Pseudomonas aeruginosa mexA (Multidrug resistance protein MexA)

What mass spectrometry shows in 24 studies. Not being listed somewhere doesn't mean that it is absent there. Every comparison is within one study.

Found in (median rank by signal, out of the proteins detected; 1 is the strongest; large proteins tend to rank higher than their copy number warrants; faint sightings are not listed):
- cultured cells (Pseudomonas aeruginosa with Pseudomonas phage WCHPA-P1) — #29 of 3400 (1 study)
- cultured cells — #240 of 2300 (19 studies, middle half 140 to 320)
- cultured cells (Pseudomonas aeruginosa with Pseudomonas phage phiKZ) — #320 of 3000 (2 studies, 190 to 440)
- intracellular in epithelial cells (Pseudomonas aeruginosa with Homo sapiens) — #440 of 4200 (1 study)
- pellicle biofilm — #1100 of 1800 (1 study)

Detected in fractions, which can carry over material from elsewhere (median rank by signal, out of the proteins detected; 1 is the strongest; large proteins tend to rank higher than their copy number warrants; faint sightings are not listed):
- cultured cells, membranes — #110 of 2000 (2 studies, 34 to 180)
- cultured cells, outer membrane — #85 of 490 (1 study)
- cultured cells, extracellular vesicles — #200 of 1500 (2 studies, 67 to 330)

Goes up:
- carbenicillin (4 h) vs untreated 4 h control, in Pseudomonas aeruginosa clinical isolate LESB58 grown in cation-adjusted Mueller-Hinton broth: 2.6-fold (n=4)
- oxaborole-resistant mutant 9 vs wild type, in Pseudomonas aeruginosa cultured in LB medium to early stationary phase: 2.5-fold (n=4)

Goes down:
- nutrient-replete growth vs 48 h nitrogen starvation, in Pseudomonas aeruginosa UCBPP-PA14 cells in MOPS minimal medium: 3-fold (n=4)